**CHLRE_10g421700v5 (Glycerol-3-phosphate dehydrogenase [NAD(+)]) in Chlamydomonas reinhardtii**

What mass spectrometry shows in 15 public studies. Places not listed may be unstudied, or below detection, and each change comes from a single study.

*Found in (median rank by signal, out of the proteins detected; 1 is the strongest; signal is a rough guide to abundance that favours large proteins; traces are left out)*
cultured cells — no. 1100 of 2800 (14 studies, middle half 870 to 1200)

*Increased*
very low CO2 (24 h) vs high CO2, in wild type, in Chlamydomonas reinhardtii CC-4349 cells grown photoautotrophically: 1.9x (n=6)

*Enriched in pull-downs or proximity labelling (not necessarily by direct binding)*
uL5c-HA pull-down vs untagged control, both at 25 °C, in anti-HA pull-downs of plastid ribosomes (uL5c-HA) from Chlamydomonas reinhardtii CC-1690 cells vs anti-HA pull-downs from Chlamydomonas reinhardtii CC-1690 cells without HA-tagged protein: 27x (n=3)